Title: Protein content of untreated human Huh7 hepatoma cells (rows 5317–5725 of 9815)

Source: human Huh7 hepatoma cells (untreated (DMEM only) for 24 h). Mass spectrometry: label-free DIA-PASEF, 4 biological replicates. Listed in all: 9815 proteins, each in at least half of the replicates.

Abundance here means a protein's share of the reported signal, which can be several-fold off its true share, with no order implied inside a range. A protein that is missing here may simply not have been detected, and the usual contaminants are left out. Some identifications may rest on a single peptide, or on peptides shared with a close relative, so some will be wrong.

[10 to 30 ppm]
• ABHD6, Monoacylglycerol lipase ABHD6
• ACOT1, Acyl-coenzyme A thioesterase 1
• ACOX2, Peroxisomal acyl-coenzyme A oxidase 2
• ACTR5, Actin-related protein 5
• ACY3, N-acyl-aromatic-L-amino acid amidohydrolase (carboxylate-forming)
• ADA, Adenosine deaminase
• ADCY9, Adenylate cyclase type 9
• ADNP2, Activity-dependent neuroprotector homeobox protein 2
• AFF4, AF4/FMR2 family member 4
• AGPAT2, 1-acyl-sn-glycerol-3-phosphate acyltransferase beta
• AHCYL1, S-adenosylhomocysteine hydrolase-like protein 1
• AHR, Aryl hydrocarbon receptor
• AKAP10, A-kinase anchor protein 10, mitochondrial
• AKR1C1, Aldo-keto reductase family 1 member C1
• ALG11, GDP-Man:Man(3)GlcNAc(2)-PP-Dol alpha-1,2-mannosyltransferase
• ANKMY2, Ankyrin repeat and MYND domain-containing protein 2
• ANKRD28, Serine/threonine-protein phosphatase 6 regulatory ankyrin repeat subunit A
• ANTKMT, Adenine nucleotide translocase lysine N-methyltransferase
• AP1S2, AP-1 complex subunit sigma-2
• AP2S1, AP-2 complex subunit sigma
• AP5M1, AP-5 complex subunit mu-1
• APTX, Aprataxin
• ARHGAP42, Rho GTPase-activating protein 42
• ARHGAP45, Rho GTPase-activating protein 45
• ARID1B, AT-rich interactive domain-containing protein 1B
• ARID4B, AT-rich interactive domain-containing protein 4B
• ARL5B, ADP-ribosylation factor-like protein 5B
• ARMC1, Armadillo repeat-containing protein 1
• ASCC1, Activating signal cointegrator 1 complex subunit 1
• ASDURF, ASNSD1 upstream open reading frame protein
• ASS1, Argininosuccinate synthase
• ASXL2, Putative Polycomb group protein ASXL2
• ATG13, Autophagy-related protein 13
• ATG2A, Autophagy-related protein 2 homolog A
• ATG4A, Cysteine protease ATG4A
• ATP5MC2, ATP synthase F(0) complex subunit C2, mitochondrial
• ATP9A, Probable phospholipid-transporting ATPase IIA
• ATPAF2, ATP synthase mitochondrial F1 complex assembly factor 2
• ATXN1L, Ataxin-1-like
• B3GLCT, Beta-1,3-glucosyltransferase
• B4GALT1, Beta-1,4-galactosyltransferase 1
• BAD, Bcl2-associated agonist of cell death
• BAK1, Bcl-2 homologous antagonist/killer
• BAP1, Ubiquitin carboxyl-terminal hydrolase BAP1
• BDH2, Dehydrogenase/reductase SDR family member 6
• BECN1, Beclin-1
• BMP2K, BMP-2-inducible protein kinase
• BRDT, Bromodomain testis-specific protein
• BRPF3, Bromodomain and PHD finger-containing protein 3
• BRWD1, Bromodomain and WD repeat-containing protein 1
• C19orf53, Leydig cell tumor 10 kDa protein homolog
• C1orf50, Uncharacterized protein C1orf50
• C1orf52, UPF0690 protein C1orf52
• C2CD5, C2 domain-containing protein 5
• C4BPA, C4b-binding protein alpha chain
• C5orf24, UPF0461 protein C5orf24
• CAAP1, Caspase activity and apoptosis inhibitor 1
• CABIN1, Calcineurin-binding protein cabin-1
• CACUL1, CDK2-associated and cullin domain-containing protein 1
• CAMK2B, Calcium/calmodulin-dependent protein kinase type II subunit beta
• CAND2, Cullin-associated NEDD8-dissociated protein 2
• CAPN5, Calpain-5
• CCZ1B/CCZ1, Vacuolar fusion protein CCZ1 homolog B
• CDH5, Cadherin-5
• CDPF1, Cysteine-rich DPF motif domain-containing protein 1
• CENPE, Centromere-associated protein E
• CENPQ, Centromere protein Q
• CEP250, Centrosome-associated protein CEP250
• CEP295, Centrosomal protein of 295 kDa
• CEP55, Centrosomal protein of 55 kDa
• CEP85, Centrosomal protein of 85 kDa
• CETN2, Centrin-2
• CLASRP, CLK4-associating serine/arginine rich protein
• CLDN2, Claudin-2
• CMTM3, CKLF-like MARVEL transmembrane domain-containing protein 3
• CNTRL, Centriolin
• COA7, Cytochrome c oxidase assembly factor 7
• COG1, Conserved oligomeric Golgi complex subunit 1
• COLEC12, Collectin-12
• COLGALT2, Procollagen galactosyltransferase 2
• COQ6, Ubiquinone biosynthesis monooxygenase COQ6, mitochondrial
• COX6A1, Cytochrome c oxidase subunit 6A1, mitochondrial
• COX8A, Cytochrome c oxidase subunit 8A, mitochondrial
• CP, Ceruloplasmin
• CST3, Cystatin-C
• CTDNEP1, CTD nuclear envelope phosphatase 1
• CTDP1, RNA polymerase II subunit A C-terminal domain phosphatase
• CTDSP1, Carboxy-terminal domain RNA polymerase II polypeptide A small phosphatase 1
• CTSF, Cathepsin F
• CTSV, Cathepsin L2
• CTTNBP2NL, CTTNBP2 N-terminal-like protein
• CX3CL1, Fractalkine
• CYB561D2, Transmembrane reductase CYB561D2
• DCTN5, Dynactin subunit 5
• DDHD2, Triacylglycerol hydrolase DDHD2
• DDX55, ATP-dependent RNA helicase DDX55
• DGUOK, Deoxyguanosine kinase, mitochondrial
• DHTKD1, 2-oxoadipate dehydrogenase complex component E1
• DHX33, ATP-dependent RNA helicase DHX33
• DIP2A, Disco-interacting protein 2 homolog A
• DNAH8, Dynein axonemal heavy chain 8
• DNAJB14, DnaJ homolog subfamily B member 14
• DNAJB2, DnaJ homolog subfamily B member 2
• DOCK1, Dedicator of cytokinesis protein 1
• DOCK5, Dedicator of cytokinesis protein 5
• DOCK8, Dedicator of cytokinesis protein 8
• DPY19L1, Protein C-mannosyl-transferase DPY19L1
• EED, Polycomb protein EED
• EEF1AKMT4, EEF1A lysine methyltransferase 4
• EFCAB2, Dynein regulatory complex protein 8
• ELOVL2, Very long chain fatty acid elongase 2
• ELOVL5, Very long chain fatty acid elongase 5
• EML2, Echinoderm microtubule-associated protein-like 2
• ENPP4, Bis(5'-adenosyl)-triphosphatase ENPP4
• ERBB2, Receptor tyrosine-protein kinase erbB-2
• ESRP2, Epithelial splicing regulatory protein 2
• ESS2, Splicing factor ESS-2 homolog
• ETFRF1, Electron transfer flavoprotein regulatory factor 1
• EXTL2, Exostosin-like 2
• FAM241B, Protein FAM241B
• FAM8A1, Protein FAM8A1
• FBXO28, F-box only protein 28
• FBXO30, F-box only protein 30
• FCSK, L-fucose kinase
• FEM1A, Protein fem-1 homolog A
• FHIP2A, FHF complex subunit HOOK interacting protein 2A
• FHIP2B, FHF complex subunit HOOK-interacting protein 2B
• FOXA2, Hepatocyte nuclear factor 3-beta
• FOXK2, Forkhead box protein K2
• FPGT, Fucose-1-phosphate guanylyltransferase
• FRMD4B, FERM domain-containing protein 4B
• FSTL1, Follistatin-related protein 1
• GBP1, Guanylate-binding protein 1
• GCAT, 2-amino-3-ketobutyrate coenzyme A ligase, mitochondrial
• GDAP1, Ganglioside-induced differentiation-associated protein 1
• GDPGP1, GDP-D-glucose phosphorylase 1
• GGT7, Glutathione hydrolase 7
• GHITM, Growth hormone-inducible transmembrane protein
• GLCCI1, Glucocorticoid-induced transcript 1 protein
• GNPTG, N-acetylglucosamine-1-phosphotransferase subunit gamma
• GPATCH1, G patch domain-containing protein 1
• GPN1, GPN-loop GTPase 1
• GRAMD4, GRAM domain-containing protein 4
• GRB14, Growth factor receptor-bound protein 14
• GRID2IP, Delphilin
• GRK6, G protein-coupled receptor kinase 6
• GSTCD, Glutathione S-transferase C-terminal domain-containing protein
• H2BC26, Histone H2B type 3-B
• HELZ, Probable helicase with zinc finger domain
• HERPUD1, Homocysteine-responsive endoplasmic reticulum-resident ubiquitin-like domain member 1 protein
• HHIPL2, HHIP-like protein 2
• HIC2, Hypermethylated in cancer 2 protein
• HJURP, Holliday junction recognition protein
• HK1, Hexokinase-1
• HLCS, Biotin--protein ligase
• HMGN4, High mobility group nucleosome-binding domain-containing protein 4
• HNF1B, Hepatocyte nuclear factor 1-beta
• HNRNPA1L2, Heterogeneous nuclear ribonucleoprotein A1-like 2
• HPS5, BLOC-2 complex member HPS5
• HPS6, BLOC-2 complex member HPS6
• ICAM2, Intercellular adhesion molecule 2
• ICOSLG, ICOS ligand
• IMMP1L, Mitochondrial inner membrane protease subunit 1
• INPP5A, Inositol polyphosphate-5-phosphatase A
• INPPL1, Phosphatidylinositol 3,4,5-trisphosphate 5-phosphatase 2
• INSL5, Insulin-like peptide INSL5
• INTS6, Integrator complex subunit 6
• IRAG2, Inositol 1,4,5-triphosphate receptor associated 2
• JUN, Transcription factor Jun
• KANK4, KN motif and ankyrin repeat domain-containing protein 4
• KAT7, Histone acetyltransferase KAT7
• KCTD9, BTB/POZ domain-containing protein KCTD9
• KDM3A, Lysine-specific demethylase 3A
• KDM5A, Lysine-specific demethylase 5A
• KHNYN, Protein KHNYN
• KIAA1671, Uncharacterized protein KIAA1671
• KIF14, Kinesin-like protein KIF14
• KIF3A, Kinesin-like protein KIF3A
• KIFBP, KIF-binding protein
• KLF13, Krueppel-like factor 13
• KLHL7, Kelch-like protein 7
• LAPTM4B, Lysosomal-associated transmembrane protein 4B
• LIN9, Protein lin-9 homolog
• LINC02872, Uncharacterized protein encoded by LINC02872
• LIPT1, Lipoyl amidotransferase LIPT1, mitochondrial
• LMBRD1, Lysosomal cobalamin transport escort protein LMBD1
• LMF1, Lipase maturation factor 1
• LRIG3, Leucine-rich repeats and immunoglobulin-like domains protein 3
• LRP10, Low-density lipoprotein receptor-related protein 10
• LTO1, Protein LTO1 homolog
• LZTR1, Leucine-zipper-like transcriptional regulator 1
• LZTS3, Leucine zipper putative tumor suppressor 3
• MAB21L2, Protein mab-21-like 2
• MACO1, Macoilin
• MAEA, E3 ubiquitin-protein transferase MAEA
• MAGI3, Membrane-associated guanylate kinase, WW and PDZ domain-containing protein 3
• MAN1A2, Mannosyl-oligosaccharide 1,2-alpha-mannosidase IB
• MAN2A2, Alpha-mannosidase 2x
• MANEA, Glycoprotein endo-alpha-1,2-mannosidase
• MAP1A, Microtubule-associated protein 1A
• MARS2, Methionine--tRNA ligase, mitochondrial
• MASTL, Serine/threonine-protein kinase greatwall
• MEA1, Male-enhanced antigen 1
• MECOM, Histone-lysine N-methyltransferase MECOM
• MECR, Enoyl-[acyl-carrier-protein] reductase, mitochondrial
• MEGF9, Multiple epidermal growth factor-like domains protein 9
• METTL2B, tRNA N(3)-cytidine methyltransferase METTL2B
• METTL9, Protein-L-histidine N-pros-methyltransferase
• MFSD1, Lysosomal dipeptide transporter MFSD1
• MFSD14B, Hippocampus abundant transcript-like protein 1
• MFSD8, Major facilitator superfamily domain-containing protein 8
• MFSD9, Major facilitator superfamily domain-containing protein 9
• MGAT4A, Alpha-1,3-mannosyl-glycoprotein 4-beta-N-acetylglucosaminyltransferase A
• MIB1, E3 ubiquitin-protein ligase MIB1
• MIEF1, Mitochondrial ribosome and complex I assembly factor AltMIEF1
• MIGA1, Mitoguardin 1
• MIS12, Protein MIS12 homolog
• MITD1, MIT domain-containing protein 1
• MLYCD, Malonyl-CoA decarboxylase, mitochondrial
• MOCS3, Adenylyltransferase and sulfurtransferase MOCS3
• MPHOSPH8, M-phase phosphoprotein 8
• MRPL18, Large ribosomal subunit protein uL18m
• MRPL35, Large ribosomal subunit protein bL35m
• MRPL53, Large ribosomal subunit protein mL53
• MRPS12, Small ribosomal subunit protein uS12m
• MRPS24, Small ribosomal subunit protein uS3m
• MTERF4, Transcription termination factor 4, mitochondrial
• MTFMT, Methionyl-tRNA formyltransferase, mitochondrial
• MTG2, Mitochondrial ribosome-associated GTPase 2
• MTMR10, Myotubularin-related protein 10
• MTR, Methionine synthase
• MTRR, Methionine synthase reductase
• MUC15, Mucin-15
• MYL6B, Myosin light chain 6B
• N4BP1, NEDD4-binding protein 1
• NAA16, N-alpha-acetyltransferase 16, NatA auxiliary subunit
• NAAA, N-acylethanolamine-hydrolyzing acid amidase
• NAGA, Alpha-N-acetylgalactosaminidase
• NANP, N-acylneuraminate-9-phosphatase
• NAPEPLD, N-acyl-phosphatidylethanolamine-hydrolyzing phospholipase D
• NARF, Nuclear prelamin A recognition factor
• NCAPH2, Condensin-2 complex subunit H2
• NDE1, Nuclear distribution protein nudE homolog 1
• NDOR1, NADPH-dependent diflavin oxidoreductase 1
• NDUFAF1, Complex I intermediate-associated protein 30, mitochondrial
• NDUFAF5, Arginine-hydroxylase NDUFAF5, mitochondrial
• NFATC2, Nuclear factor of activated T-cells, cytoplasmic 2
• NFXL1, NF-X1-type zinc finger protein NFXL1
• NHLRC3, NHL repeat-containing protein 3
• NKIRAS2, NF-kappa-B inhibitor-interacting Ras-like protein 2
• NLRC4, NLR family CARD domain-containing protein 4
• NOPCHAP1, NOP protein chaperone 1
• NSRP1, Nuclear speckle splicing regulatory protein 1
• NT5C3B, 7-methylguanosine phosphate-specific 5'-nucleotidase
• NT5DC3, 5'-nucleotidase domain-containing protein 3
• OBI1, ORC ubiquitin ligase 1
• ODF2, Outer dense fiber protein 2
• OPTN, Optineurin
• OTX1, Homeobox protein OTX1
• P2RY13, P2Y purinoceptor 13
• PARD6B, Partitioning defective 6 homolog beta
• PATZ1, POZ-, AT hook-, and zinc finger-containing protein 1
• PCSK6, Proprotein convertase subtilisin/kexin type 6
• PDE8A, High affinity cAMP-specific and IBMX-insensitive 3',5'-cyclic phosphodiesterase 8A
• PDE9A, High affinity cGMP-specific 3',5'-cyclic phosphodiesterase 9A
• PDF, Peptide deformylase, mitochondrial
• PDP1, [Pyruvate dehydrogenase [acetyl-transferring]]-phosphatase 1, mitochondrial
• PDPK1, 3-phosphoinositide-dependent protein kinase 1
• PHAX, Phosphorylated adapter RNA export protein
• PHETA1, Sesquipedalian-1
• PHF8, Histone lysine demethylase PHF8
• PIKFYVE, 1-phosphatidylinositol 3-phosphate 5-kinase
• PLLP, Plasmolipin
• PMF1, Polyamine-modulated factor 1
• PMM1, Phosphomannomutase 1
• PNPLA4, Patatin-like phospholipase domain-containing protein 4
• POLR1D, Protein POLR1D, isoform 2
• POLR3D, DNA-directed RNA polymerase III subunit RPC4
• POMP, Proteasome maturation protein
• PPIL2, RING-type E3 ubiquitin-protein ligase PPIL2
• PPP1R21, Protein phosphatase 1 regulatory subunit 21
• PPP1R9A, Neurabin-1
• PPP2R2D, Serine/threonine-protein phosphatase 2A 55 kDa regulatory subunit B delta isoform
• PPP4R3B, Serine/threonine-protein phosphatase 4 regulatory subunit 3B
• PRAF2, PRA1 family protein 2
• PSEN1, Presenilin-1
• RAB11FIP5, Rab11 family-interacting protein 5
• RAB12, Ras-related protein Rab-12
• RAB23, Ras-related protein Rab-23
• RBM45, RNA-binding protein 45
• RBMX2, RNA-binding motif protein, X-linked 2
• RBSN, Rabenosyn-5
• RHBDD3, Rhomboid domain-containing protein 3
• RNF113A, E3 ubiquitin-protein ligase RNF113A
• RNF14, E3 ubiquitin-protein ligase RNF14
• RNF167, E3 ubiquitin-protein ligase RNF167
• RPS27A, Ubiquitin-ribosomal protein eS31 fusion protein
• RRP36, Ribosomal RNA processing protein 36 homolog
• RSPH10B2/RSPH10B, Radial spoke head 10 homolog B2
• RTN1, Reticulon-1
• RUNDC1, RUN domain-containing protein 1
• RWDD4, RWD domain-containing protein 4
• SAP130, Histone deacetylase complex subunit SAP130
• SAT2, Thialysine N-epsilon-acetyltransferase
• SCAP, Sterol regulatory element-binding protein cleavage-activating protein
• SCARA3, Scavenger receptor class A member 3
• SCGN, Secretagogin
• SCYL3, Protein-associating with the carboxyl-terminal domain of ezrin
• SDHD, Succinate dehydrogenase [ubiquinone] cytochrome b small subunit, mitochondrial
• SDSL, Serine dehydratase-like
• SELENOH, Selenoprotein H
• SELENOK, Selenoprotein K
• SEPSECS, O-phosphoseryl-tRNA(Sec) selenium transferase
• SERF2, Small EDRK-rich factor 2
• SFXN5, Sideroflexin-5
• SHOC2, Leucine-rich repeat protein SHOC-2
• SIRPA, Tyrosine-protein phosphatase non-receptor type substrate 1
• SIRT2, NAD-dependent protein deacetylase sirtuin-2
• SLC19A3, Thiamine transporter 2
• SLC25A17, Peroxisomal membrane protein PMP34
• SLC25A19, Mitochondrial thiamine pyrophosphate carrier
• SLC2A13, Proton myo-inositol cotransporter
• SLC37A3, Sugar phosphate exchanger 3
• SLC43A1, Large neutral amino acids transporter small subunit 3
• SLC46A1, Proton-coupled folate transporter
• SMC1B, Structural maintenance of chromosomes protein 1B
• SNTA1, Alpha-1-syntrophin
• SNUPN, Snurportin-1
• SNX8, Sorting nexin-8
• SORCS2, VPS10 domain-containing receptor SorCS2
• SP3, Transcription factor Sp3
• SPARC, SPARC
• SPATA20, Spermatogenesis-associated protein 20
• SREBF2, Sterol regulatory element-binding protein 2
• STARD7, StAR-related lipid transfer protein 7, mitochondrial
• STK35, Serine/threonine-protein kinase 35
• STXBP5, Syntaxin-binding protein 5
• STXBP6, Syntaxin-binding protein 6
• SYF2, Pre-mRNA-splicing factor SYF2
• SYT2, Synaptotagmin-2
• TACC2, Transforming acidic coiled-coil-containing protein 2
• TADA3, Transcriptional adapter 3
• TAOK1, Serine/threonine-protein kinase TAO1
• TBC1D10A, TBC1 domain family member 10A
• TCF12, Transcription factor 12
• TDP1, Tyrosyl-DNA phosphodiesterase 1
• TDRKH, Tudor and KH domain-containing protein
• TEDC1, Tubulin epsilon and delta complex protein 1
• TFE3, Transcription factor E3
• THAP11, THAP domain-containing protein 11
• TJAP1, Tight junction-associated protein 1
• TK2, Thymidine kinase 2, mitochondrial
• TLCD1, TLC domain-containing protein 1
• TLCD4, TLC domain-containing protein 4
• TMEM115, Transmembrane protein 115
• TMEM131, Transmembrane protein 131
• TMEM17, Transmembrane protein 17
• TMEM184B, Transmembrane protein 184B
• TMEM64, Transmembrane protein 64
• TMEM65, Transmembrane protein 65
• TMT1A, Thiol S-methyltransferase TMT1A
• TOR2A, Torsin-2A
• TPCN1, Two pore channel protein 1
• TPST1, Protein-tyrosine sulfotransferase 1
• TRAPPC1, Trafficking protein particle complex subunit 1
• TRAPPC2/TRAPPC2B, Trafficking protein particle complex subunit 2
• TRIM5, Tripartite motif-containing protein 5
• TSC22D2, TSC22 domain family protein 2
• TTC17, Tetratricopeptide repeat protein 17
• TTC3, E3 ubiquitin-protein ligase TTC3
• TVP23B, Golgi apparatus membrane protein TVP23 homolog B
• TYK2, Non-receptor tyrosine-protein kinase TYK2
• UBAC2, Ubiquitin-associated domain-containing protein 2
• UBE2D2, Ubiquitin-conjugating enzyme E2 D2
• UFSP2, Ufm1-specific protease 2
• UHRF2, E3 ubiquitin-protein ligase UHRF2
• ULK1, Serine/threonine-protein kinase ULK1
• UNC93B1, Protein unc-93 homolog B1
• USP36, Ubiquitin carboxyl-terminal hydrolase 36
• USP4, Ubiquitin carboxyl-terminal hydrolase 4
• USP48, Ubiquitin carboxyl-terminal hydrolase 48
• USP54, Ubiquitin carboxyl-terminal hydrolase 54
• UTP11, Probable U3 small nucleolar RNA-associated protein 11
• VASN, Vasorin
• VHL, von Hippel-Lindau disease tumor suppressor
• VMA12, Vacuolar ATPase assembly protein VMA12
• VPS54, Vacuolar protein sorting-associated protein 54
• VPS72, Vacuolar protein sorting-associated protein 72 homolog
• VPS8, Vacuolar protein sorting-associated protein 8 homolog
• WAC, WW domain-containing adapter protein with coiled-coil
• WDR13, WD repeat-containing protein 13
• WRNIP1, ATPase WRNIP1
• YEATS4, YEATS domain-containing protein 4
• ZBTB11, Zinc finger and BTB domain-containing protein 11
• ZC3H13, Zinc finger CCCH domain-containing protein 13
• ZCCHC17, Zinc finger CCHC domain-containing protein 17
• ZCCHC9, Zinc finger CCHC domain-containing protein 9
• ZMYM3, Zinc finger MYM-type protein 3
• ZMYM4, Zinc finger MYM-type protein 4
• ZNF292, Zinc finger protein 292
• ZNF346, Zinc finger protein 346
• ZNF431, Zinc finger protein 431
• ZNF552, Zinc finger protein 552
• ZNF670, Zinc finger protein 670
• ZNF800, Zinc finger protein 800
• ZNF830, Zinc finger protein 830
• ZNF93, Zinc finger protein 93
• ZNHIT2, Zinc finger HIT domain-containing protein 2
• ZYG11B, Protein zyg-11 homolog B